**C4B63_21g264 – Protein transport protein SEC23 in Trypanosoma cruzi [A0A2V2VGU1]**

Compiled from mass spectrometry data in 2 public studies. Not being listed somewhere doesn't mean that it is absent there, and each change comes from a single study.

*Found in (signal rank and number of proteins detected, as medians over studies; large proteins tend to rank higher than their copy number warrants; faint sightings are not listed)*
• cultured cells (Trypanosoma cruzi with Rattus norvegicus): rank 640 of 3100 (1 study)
• cultured cells: rank 1500 of 3200 (1 study)
• trypomastigotes: rank 1500 of 2300 (1 study)

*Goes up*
• amastigotes vs epimastigotes — Trypanosoma cruzi Sylvio X10 amastigotes purified from infected H9-C2 cardiomyocyte cultures vs Trypanosoma cruzi Sylvio X10 epimastigotes from axenic culture — 3-fold (n=4)
• cell-derived trypomastigotes vs epimastigotes — Trypanosoma cruzi Sylvio X10 cell culture-derived trypomastigotes from infected H9-C2 cardiomyocyte cultures vs Trypanosoma cruzi Sylvio X10 epimastigotes from axenic culture — 2.3-fold (n=4)